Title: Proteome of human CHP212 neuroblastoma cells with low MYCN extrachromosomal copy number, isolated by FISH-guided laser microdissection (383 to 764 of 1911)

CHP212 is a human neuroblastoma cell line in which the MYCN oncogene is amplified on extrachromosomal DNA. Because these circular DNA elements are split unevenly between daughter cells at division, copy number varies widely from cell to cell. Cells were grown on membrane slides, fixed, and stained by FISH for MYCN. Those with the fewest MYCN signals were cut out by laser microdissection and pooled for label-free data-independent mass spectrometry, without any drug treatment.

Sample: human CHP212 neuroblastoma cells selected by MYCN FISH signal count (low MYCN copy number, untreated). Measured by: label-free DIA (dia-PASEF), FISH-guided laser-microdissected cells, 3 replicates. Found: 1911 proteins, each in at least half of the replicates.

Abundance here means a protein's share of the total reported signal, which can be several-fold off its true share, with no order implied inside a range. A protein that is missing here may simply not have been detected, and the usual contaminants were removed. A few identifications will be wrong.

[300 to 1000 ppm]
Gene	Protein id	Protein
AASDHPPT	Q9NRN7	L-aminoadipate-semialdehyde dehydrogenase-phosphopantetheinyl transferase
ABCF1	Q8NE71	ATP-binding cassette sub-family F member 1
ACACA	Q13085	Acetyl-CoA carboxylase 1
ACTA2/ACTG2	P62736	Actin, aortic smooth muscle
ACTR3	P61158	Actin-related protein 3
ADNP	Q9H2P0	Activity-dependent neuroprotector homeobox protein
AHSA1	O95433	Activator of 90 kDa heat shock protein ATPase homolog 1
ALDH2	P05091	Aldehyde dehydrogenase, mitochondrial
ANXA6	P08133	Annexin A6
APEH	P13798	Acylamino-acid-releasing enzyme
ARCN1	P48444	Coatomer subunit delta
ARG1	P05089	Arginase-1
ARL6IP5	O75915	PRA1 family protein 3
ASNS	P08243	Asparagine synthetase [glutamine-hydrolyzing]
ASS1	P00966	Argininosuccinate synthase
ATP6V1A	P38606	V-type proton ATPase catalytic subunit A
BLVRA	P53004	Biliverdin reductase A
CCDC47	Q96A33	PAT complex subunit CCDC47
CDC5L	Q99459	Cell division cycle 5-like protein
CKAP4	Q07065	Cytoskeleton-associated protein 4
CLUH	O75153	Clustered mitochondria protein homolog
COPG1	Q9Y678	Coatomer subunit gamma-1
CPD	O75976	Carboxypeptidase D
CSDE1	O75534	Cold shock domain-containing protein E1
CSE1L	P55060	Exportin-2
CSK	P41240	Tyrosine-protein kinase CSK
CSPG4	Q6UVK1	Chondroitin sulfate proteoglycan 4
CYFIP1	Q7L576	Cytoplasmic FMR1-interacting protein 1
DDB1	Q16531	DNA damage-binding protein 1
DDR2	Q16832	Discoidin domain-containing receptor 2
DDX10	Q13206	Probable ATP-dependent RNA helicase DDX10
DDX18	Q9NVP1	ATP-dependent RNA helicase DDX18
DDX3Y	O15523	ATP-dependent RNA helicase DDX3Y
DDX52	Q9Y2R4	Probable ATP-dependent RNA helicase DDX52
DDX56	Q9NY93	Probable ATP-dependent RNA helicase DDX56
DDX6	P26196	Probable ATP-dependent RNA helicase DDX6
DHCR7	Q9UBM7	7-dehydrocholesterol reductase
DHX16	O60231	Pre-mRNA-splicing factor ATP-dependent RNA helicase DHX16
DPP3	Q9NY33	Dipeptidyl peptidase 3
DPYSL2	Q16555	Dihydropyrimidinase-related protein 2
DSP	P15924	Desmoplakin
EIF3K	Q9UBQ5	Eukaryotic translation initiation factor 3 subunit K
EIF6	P56537	Eukaryotic translation initiation factor 6
ELAVL1	Q15717	ELAV-like protein 1
EMD	P50402	Emerin
ESYT1	Q9BSJ8	Extended synaptotagmin-1
FAH	P16930	Fumarylacetoacetase
FLII	Q13045	Protein flightless-1 homolog
G6PD	P11413	Glucose-6-phosphate 1-dehydrogenase
GARS1	P41250	Glycine--tRNA ligase
GCN1	Q92616	Stalled ribosome sensor GCN1
GDI1	P31150	Rab GDP dissociation inhibitor alpha
GET3	O43681	ATPase GET3
GNL3	Q9BVP2	Guanine nucleotide-binding protein-like 3
GOT1	P17174	Aspartate aminotransferase, cytoplasmic
GPI	P06744	Glucose-6-phosphate isomerase
GSDMA	Q96QA5	Gasdermin-A
GSS	P48637	Glutathione synthetase
GTF3C1	Q12789	General transcription factor 3C polypeptide 1
GTPBP4	Q9BZE4	GTP-binding protein 4
HADHB	P55084	Trifunctional enzyme subunit beta, mitochondrial
HNRNPD	Q14103	Heterogeneous nuclear ribonucleoprotein D0
HNRNPH3	P31942	Heterogeneous nuclear ribonucleoprotein H3
HSD17B4	P51659	Peroxisomal multifunctional enzyme type 2
ILF2	Q12905	Interleukin enhancer-binding factor 2
ILKAP	Q9H0C8	Integrin-linked kinase-associated serine/threonine phosphatase 2C
IMP4	Q96G21	U3 small nucleolar ribonucleoprotein protein IMP4
ITPRID2	P28290	Protein ITPRID2
KCTD12	Q96CX2	BTB/POZ domain-containing protein KCTD12
KIF11	P52732	Kinesin-like protein KIF11
LARP1	Q6PKG0	La-related protein 1
LRRC47	Q8N1G4	Leucine-rich repeat-containing protein 47
MAGED2	Q9UNF1	Melanoma-associated antigen D2
METTL13	Q8N6R0	eEF1A lysine and N-terminal methyltransferase
MLH1	P40692	DNA mismatch repair protein Mlh1
MOGS	Q13724	Mannosyl-oligosaccharide glucosidase
MRPL38	Q96DV4	Large ribosomal subunit protein mL38
MRTO4	Q9UKD2	mRNA turnover protein 4 homolog
MSH6	P52701	DNA mismatch repair protein Msh6
MTDH	Q86UE4	Protein LYRIC
MTHFD1	P11586	C-1-tetrahydrofolate synthase, cytoplasmic
NAMPT	P43490	Nicotinamide phosphoribosyltransferase
NAP1L1	P55209	Nucleosome assembly protein 1-like 1
NCSTN	Q92542	Nicastrin
NMT1	P30419	Glycylpeptide N-tetradecanoyltransferase 1
NOM1	Q5C9Z4	Nucleolar MIF4G domain-containing protein 1
NOMO1	Q15155	BOS complex subunit NOMO1
NQO1	P15559	NAD(P)H dehydrogenase [quinone] 1
PABPC1	P11940	Polyadenylate-binding protein 1
PBRM1	Q86U86	Protein polybromo-1
PCNA	P12004	Proliferating cell nuclear antigen
PDIA4	P13667	Protein disulfide-isomerase A4
PFAS	O15067	Phosphoribosylformylglycinamidine synthase
POLR1C	O15160	DNA-directed RNA polymerases I and III subunit RPAC1
POLR2A	P24928	DNA-directed RNA polymerase II subunit RPB1
POP1	Q99575	Ribonucleases P/MRP protein subunit POP1
POTEF	A5A3E0	POTE ankyrin domain family member F
PPAN	Q9NQ55	Suppressor of SWI4 1 homolog
PPP1R12A	O14974	Protein phosphatase 1 regulatory subunit 12A
PRDX2	P32119	Peroxiredoxin-2
PRMT5	O14744	Protein arginine N-methyltransferase 5
PSMD1	Q99460	26S proteasome non-ATPase regulatory subunit 1
PTBP1	P26599	Polypyrimidine tract-binding protein 1
PYGB	P11216	Glycogen phosphorylase, brain form
RAD50	Q92878	DNA repair protein RAD50
RBBP4	Q09028	Histone-binding protein RBBP4
RCC1	P18754	Regulator of chromosome condensation
RMDN3	Q96TC7	Regulator of microtubule dynamics protein 3
RNF213	Q63HN8	E3 ubiquitin-protein ligase RNF213
RPL10	P27635	Large ribosomal subunit protein uL16
RPL14	P50914	Large ribosomal subunit protein eL14
RPL26/RPL26L1	P61254	Large ribosomal subunit protein uL24
RPL30	P62888	Large ribosomal subunit protein eL30
RPS13	P62277	Small ribosomal subunit protein uS15
RPS6	P62753	Small ribosomal subunit protein eS6
RPS7	P62081	Small ribosomal subunit protein eS7
RRBP1	Q9P2E9	Ribosome-binding protein 1
RRP1	P56182	Ribosomal RNA processing protein 1 homolog A
SDAD1	Q9NVU7	Protein SDA1 homolog
SEC23IP	Q9Y6Y8	SEC23-interacting protein
SEC24A	O95486	Protein transport protein Sec24A
SH3PXD2B	A1X283	SH3 and PX domain-containing protein 2B
SLC1A5	Q15758	Neutral amino acid transporter B(0)
SMAD3	P84022	Mothers against decapentaplegic homolog 3
SMC2	O95347	Structural maintenance of chromosomes protein 2
SORD	Q00796	Sorbitol dehydrogenase
SPTAN1	Q13813	Spectrin alpha chain, non-erythrocytic 1
SPTBN2	O15020	Spectrin beta chain, non-erythrocytic 2
SRSF1	Q07955	Serine/arginine-rich splicing factor 1
SRSF7	Q16629	Serine/arginine-rich splicing factor 7
STT3A	P46977	Dolichyl-diphosphooligosaccharide--protein glycosyltransferase subunit STT3A
SUPT6H	Q7KZ85	Transcription elongation factor SPT6
SYNM	O15061	Synemin
TBCD	Q9BTW9	Tubulin-specific chaperone D
TCERG1	O14776	Transcription elongation regulator 1
TOP2B	Q02880	DNA topoisomerase 2-beta
TP53BP1	Q12888	TP53-binding protein 1
TUBG1	P23258	Tubulin gamma-1 chain
TXN	P10599	Thioredoxin
UBR4	Q5T4S7	E3 ubiquitin-protein ligase UBR4
UBTF	P17480	Nucleolar transcription factor 1
UFL1	O94874	E3 UFM1-protein ligase 1
UQCRC1	P31930	Cytochrome b-c1 complex subunit 1, mitochondrial
UTP4	Q969X6	U3 small nucleolar RNA-associated protein 4 homolog
WDR36	Q8NI36	WD repeat-containing protein 36
WDR46	O15213	WD repeat-containing protein 46
WDR77	Q9BQA1	Methylosome protein WDR77

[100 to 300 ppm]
Symbol	Protein id	Protein name
AARSD1	Q9BTE6	Alanyl-tRNA editing protein Aarsd1
ABCC1	P33527	Multidrug resistance-associated protein 1
ABCF2	Q9UG63	ATP-binding cassette sub-family F member 2
ACADVL	P49748	Very long-chain specific acyl-CoA dehydrogenase, mitochondrial
ACAT1	P24752	Acetyl-CoA acetyltransferase, mitochondrial
ACO2	Q99798	Aconitate hydratase, mitochondrial
ACTN1	P12814	Alpha-actinin-1
ADSS2	P30520	Adenylosuccinate synthetase isozyme 2
AKAP12	Q02952	A-kinase anchor protein 12
ALDH18A1	P54886	Delta-1-pyrroline-5-carboxylate synthase
AP2M1	Q96CW1	AP-2 complex subunit mu
API5	Q9BZZ5	Apoptosis inhibitor 5
AQR	O60306	RNA helicase aquarius
ARHGAP18	Q8N392	Rho GTPase-activating protein 18
ARHGEF2	Q92974	Rho guanine nucleotide exchange factor 2
ARPC2	O15144	Actin-related protein 2/3 complex subunit 2
ASAH1	Q13510	Acid ceramidase
ATP6V1B2	P21281	V-type proton ATPase subunit B, brain isoform
BCAT1	P54687	Branched-chain-amino-acid aminotransferase, cytosolic
BMS1	Q14692	Ribosome biogenesis protein BMS1 homolog
BPTF	Q12830	Nucleosome-remodeling factor subunit BPTF
BUB3	O43684	Mitotic checkpoint protein BUB3
BYSL	Q13895	Bystin
CAMSAP2	Q08AD1	Calmodulin-regulated spectrin-associated protein 2
CAND1	Q86VP6	Cullin-associated NEDD8-dissociated protein 1
CCAR1	Q8IX12	Cell division cycle and apoptosis regulator protein 1
CCT4	P50991	T-complex protein 1 subunit delta
CCT5	P48643	T-complex protein 1 subunit epsilon
CCT7	Q99832	T-complex protein 1 subunit eta
CD36	P16671	Platelet glycoprotein 4
CD44	P16070	CD44 antigen
CDC73	Q6P1J9	Parafibromin
CEP170	Q5SW79	Centrosomal protein of 170 kDa
CHD1L	Q86WJ1	Chromodomain-helicase-DNA-binding protein 1-like
CHERP	Q8IWX8	Calcium homeostasis endoplasmic reticulum protein
CMBL	Q96DG6	Carboxymethylenebutenolidase homolog
CMTR1	Q8N1G2	Cap-specific mRNA (nucleoside-2'-O-)-methyltransferase 1
CNDP2	Q96KP4	Cytosolic non-specific dipeptidase
CNOT1	A5YKK6	CCR4-NOT transcription complex subunit 1
CPA4	Q9UI42	Carboxypeptidase A4
CPNE1	Q99829	Copine-1
CPSF1	Q10570	Cleavage and polyadenylation specificity factor subunit 1
CPSF6	Q16630	Cleavage and polyadenylation specificity factor subunit 6
CS	O75390	Citrate synthase, mitochondrial
CSNK2A2	P19784	Casein kinase II subunit alpha'
CTDSPL2	Q05D32	CTD small phosphatase-like protein 2
CTNND1	O60716	Catenin delta-1
CTSB	P07858	Cathepsin B
CWC22	Q9HCG8	Pre-mRNA-splicing factor CWC22 homolog
CYP51A1	Q16850	Lanosterol 14-alpha demethylase
DARS1	P14868	Aspartate--tRNA ligase, cytoplasmic
DBR1	Q9UK59	Lariat debranching enzyme
DCAF13	Q9NV06	DDB1- and CUL4-associated factor 13
DCAF8	Q5TAQ9	DDB1- and CUL4-associated factor 8
DDX24	Q9GZR7	ATP-dependent RNA helicase DDX24
DDX51	Q8N8A6	ATP-dependent RNA helicase DDX51
DHX33	Q9H6R0	ATP-dependent RNA helicase DHX33
DHX8	Q14562	ATP-dependent RNA helicase DHX8
DIDO1	Q9BTC0	Death-inducer obliterator 1
DIS3	Q9Y2L1	Exosome complex exonuclease RRP44
DNAJA2	O60884	DnaJ homolog subfamily A member 2
DNM1	Q05193	Dynamin-1
DNMBP	Q6XZF7	Dynamin-binding protein
DYNC1I2	Q13409	Cytoplasmic dynein 1 intermediate chain 2
EEF1D	P29692	Elongation factor 1-delta
EHMT2	Q96KQ7	Histone-lysine N-methyltransferase EHMT2
EIF2A	Q9BY44	Eukaryotic translation initiation factor 2A
EIF2S2	P20042	Eukaryotic translation initiation factor 2 subunit 2
EIF3I	Q13347	Eukaryotic translation initiation factor 3 subunit I
ELP1	O95163	Elongator complex protein 1
EMG1	Q92979	Ribosomal RNA small subunit methyltransferase NEP1
EPB41L3	Q9Y2J2	Band 4.1-like protein 3
ETFB	P38117	Electron transfer flavoprotein subunit beta
FAF2	Q96CS3	FAS-associated factor 2
FDPS	P14324	Farnesyl pyrophosphate synthase
FEN1	P39748	Flap endonuclease 1
FERMT2	Q96AC1	Fermitin family homolog 2
FHOD1	Q9Y613	FH1/FH2 domain-containing protein 1
FKBP4	Q02790	Peptidyl-prolyl cis-trans isomerase FKBP4
FMN1	Q68DA7	Formin-1
FUBP3	Q96I24	Far upstream element-binding protein 3
GAA	P10253	Lysosomal alpha-glucosidase
GAPVD1	Q14C86	GTPase-activating protein and VPS9 domain-containing protein 1
GART	P22102	Trifunctional purine biosynthetic protein adenosine-3
GDI2	P50395	Rab GDP dissociation inhibitor beta
GGCT	O75223	Gamma-glutamylcyclotransferase
GLS	O94925	Glutaminase kidney isoform, mitochondrial
GLUD1	P00367	Glutamate dehydrogenase 1, mitochondrial
GNA13	Q14344	Guanine nucleotide-binding protein subunit alpha-13
GTF3C3	Q9Y5Q9	General transcription factor 3C polypeptide 3
HADHA	P40939	Trifunctional enzyme subunit alpha, mitochondrial
HCFC1	P51610	Host cell factor 1
HEATR3	Q7Z4Q2	HEAT repeat-containing protein 3
HEXA	P06865	Beta-hexosaminidase subunit alpha
HK1	P19367	Hexokinase-1
HLA-A	P04439	HLA class I histocompatibility antigen, A alpha chain
IDE	P14735	Insulin-degrading enzyme
IMP3	Q9NV31	U3 small nucleolar ribonucleoprotein protein IMP3
IPO5	O00410	Importin-5
IPO7	O95373	Importin-7
IPO9	Q96P70	Importin-9
ITCH	Q96J02	E3 ubiquitin-protein ligase Itchy homolog
ITGA1	P56199	Integrin alpha-1
ITGB1	P05556	Integrin beta-1
KTN1	Q86UP2	Kinectin
LGALS1	P09382	Galectin-1
LGALS3	P17931	Galectin-3
LIG3	P49916	DNA ligase 3
LONP1	P36776	Lon protease homolog, mitochondrial
LRRC40	Q9H9A6	Leucine-rich repeat-containing protein 40
LSS	P48449	Lanosterol synthase
MAN2B1	O00754	Lysosomal alpha-mannosidase
MDH1	P40925	Malate dehydrogenase, cytoplasmic
MIA3	Q5JRA6	Transport and Golgi organization protein 1 homolog
MLEC	Q14165	Malectin
MME	P08473	Neprilysin
MPHOSPH10	O00566	U3 small nucleolar ribonucleoprotein protein MPP10
MRPL18	Q9H0U6	Large ribosomal subunit protein uL18m
MRPL37	Q9BZE1	Large ribosomal subunit protein mL37
MRPS5	P82675	Small ribosomal subunit protein uS5m
MSH2	P43246	DNA mismatch repair protein Msh2
MTHFD1L	Q6UB35	Monofunctional C1-tetrahydrofolate synthase, mitochondrial
MXRA8	Q9BRK3	Matrix remodeling-associated protein 8
MYG1	Q9HB07	MYG1 exonuclease
NANS	Q9NR45	N-acetylneuraminate-9-phosphate synthase
NAP1L4	Q99733	Nucleosome assembly protein 1-like 4
NCAPG	Q9BPX3	Condensin complex subunit 3
NCOA5	Q9HCD5	Nuclear receptor coactivator 5
NDUFS1	P28331	NADH-ubiquinone oxidoreductase 75 kDa subunit, mitochondrial
NEMF	O60524	Ribosome quality control complex subunit NEMF
NKRF	O15226	NF-kappa-B-repressing factor
NME7	Q9Y5B8	Nucleoside diphosphate kinase homolog 7
NOC2L	Q9Y3T9	Nucleolar complex protein 2 homolog
NOL6	Q9H6R4	Nucleolar protein 6
NOP14	P78316	Nucleolar protein 14
NPM1	P06748	Nucleophosmin
NSF	P46459	Vesicle-fusing ATPase
NSUN2	Q08J23	RNA cytosine C(5)-methyltransferase NSUN2
NUP133	Q8WUM0	Nuclear pore complex protein Nup133
NUP160	Q12769	Nuclear pore complex protein Nup160
NUP210	Q8TEM1	Nuclear pore membrane glycoprotein 210
NUP214	P35658	Nuclear pore complex protein Nup214
PAAF1	Q9BRP4	Proteasomal ATPase-associated factor 1
PAICS	P22234	Bifunctional phosphoribosylaminoimidazole carboxylase/phosphoribosylaminoimidazole succinocarboxamide synthetase
PAK1IP1	Q9NWT1	p21-activated protein kinase-interacting protein 1
PDE12	Q6L8Q7	2',5'-phosphodiesterase 12
PDIA6	Q15084	Protein disulfide-isomerase A6
PELP1	Q8IZL8	Proline-, glutamic acid- and leucine-rich protein 1
PFKM	P08237	ATP-dependent 6-phosphofructokinase, muscle type
PFKP	Q01813	ATP-dependent 6-phosphofructokinase, platelet type
PFN1	P07737	Profilin-1
PGK1	P00558	Phosphoglycerate kinase 1
PGM3	O95394	Phosphoacetylglucosamine mutase
PHIP	Q8WWQ0	PH-interacting protein
PLAA	Q9Y263	Phospholipase A-2-activating protein
PLCG1	P19174	1-phosphatidylinositol 4,5-bisphosphate phosphodiesterase gamma-1
PLXNB2	O15031	Plexin-B2
POLR1A	O95602	DNA-directed RNA polymerase I subunit RPA1
PPAT	Q06203	Amidophosphoribosyltransferase
PPIA	P62937	Peptidyl-prolyl cis-trans isomerase A
PPIB	P23284	Peptidyl-prolyl cis-trans isomerase B
PPP2R2A	P63151	Serine/threonine-protein phosphatase 2A 55 kDa regulatory subunit B alpha isoform
PRCP	P42785	Lysosomal Pro-X carboxypeptidase
PRDX4	Q13162	Peroxiredoxin-4
PREP	P48147	Prolyl endopeptidase
PRPF19	Q9UMS4	Pre-mRNA-processing factor 19
PRPF31	Q8WWY3	U4/U6 small nuclear ribonucleoprotein Prp31
PSAP	P07602	Prosaposin
PSAT1	Q9Y617	Phosphoserine aminotransferase
PSMA3	P25788	Proteasome subunit alpha type-3
PSMB1	P20618	Proteasome subunit beta type-1
PSMB5	P28074	Proteasome subunit beta type-5
PSMD2	Q13200	26S proteasome non-ATPase regulatory subunit 2
PTPN11	Q06124	Tyrosine-protein phosphatase non-receptor type 11
PUM3	Q15397	Pumilio homolog 3
PWP1	Q13610	Periodic tryptophan protein 1 homolog
RAB3GAP2	Q9H2M9	Rab3 GTPase-activating protein non-catalytic subunit
RALY	Q9UKM9	RNA-binding protein Raly
RANBP2	P49792	E3 SUMO-protein ligase RanBP2
RASA4B/RASA4	C9J798	Ras GTPase-activating protein 4B
RBM10	P98175	RNA-binding protein 10
RBPJ	Q06330	Recombining binding protein suppressor of hairless
RHOA	P61586	Transforming protein RhoA
RIF1	Q5UIP0	Telomere-associated protein RIF1
RNPEP	Q9H4A4	Aminopeptidase B
RPL11	P62913	Large ribosomal subunit protein uL5
RPL12	P30050	Large ribosomal subunit protein uL11
RPL17	P18621	Large ribosomal subunit protein uL22
RPL22	P35268	Large ribosomal subunit protein eL22
RPL23	P62829	Large ribosomal subunit protein uL14
RPL24	P83731	Large ribosomal subunit protein eL24
RPL31	P62899	Large ribosomal subunit protein eL31
RPL7L1	Q6DKI1	Ribosomal protein uL30-like
RPS20	P60866	Small ribosomal subunit protein uS10
RPS25	P62851	Small ribosomal subunit protein eS25
RPS27	P42677	Small ribosomal subunit protein eS27
RPS6KA3	P51812	Ribosomal protein S6 kinase alpha-3
RTCB	Q9Y3I0	RNA-splicing ligase RtcB homolog
RUVBL1	Q9Y265	RuvB-like 1
SACM1L	Q9NTJ5	Phosphatidylinositol-3-phosphatase SAC1
SAMM50	Q9Y512	Sorting and assembly machinery component 50 homolog
SARS1	P49591	Serine--tRNA ligase, cytoplasmic
SEC16A	O15027	Protein transport protein Sec16A
SEC24C	P53992	Protein transport protein Sec24C
SERPINH1	P50454	Serpin H1
SMARCC1	Q92922	SWI/SNF complex subunit SMARCC1
SMC3	Q9UQE7	Structural maintenance of chromosomes protein 3
SNX2	O60749	Sorting nexin-2
SRP68	Q9UHB9	Signal recognition particle subunit SRP68
SRPK2	P78362	SRSF protein kinase 2
STAT1	P42224	Signal transducer and activator of transcription 1-alpha/beta
STIP1	P31948	Stress-induced-phosphoprotein 1
STT3B	Q8TCJ2	Dolichyl-diphosphooligosaccharide--protein glycosyltransferase subunit STT3B
SUGP2	Q8IX01	SURP and G-patch domain-containing protein 2
SUPT5H	O00267	Transcription elongation factor SPT5
SV2A	Q7L0J3	Synaptic vesicle glycoprotein 2A
TBC1D15	Q8TC07	TBC1 domain family member 15
TJP1	Q07157	Tight junction protein 1
TJP2	Q9UDY2	Tight junction protein 2
TM9SF2	Q99805	Transmembrane 9 superfamily member 2
TPBG	Q13641	Trophoblast glycoprotein
TPI1	P60174	Triosephosphate isomerase
TPP1	O14773	Tripeptidyl-peptidase 1
TPP2	P29144	Tripeptidyl-peptidase 2
TPR	P12270	Nucleoprotein TPR
TRIP12	Q14669	E3 ubiquitin-protein ligase TRIP12
TWF1	Q12792	Twinfilin-1
U2SURP	O15042	U2 snRNP-associated SURP motif-containing protein
USP14	P54578	Ubiquitin carboxyl-terminal hydrolase 14
UTP25	Q68CQ4	U3 small nucleolar RNA-associated protein 25 homolog
VCL	P18206	Vinculin
VPS26A	O75436	Vacuolar protein sorting-associated protein 26A
XRN1	Q8IZH2	5'-3' exoribonuclease 1
ZC3HAV1	Q7Z2W4	Zinc finger CCCH-type antiviral protein 1
ZNF598	Q86UK7	E3 ubiquitin-protein ligase ZNF598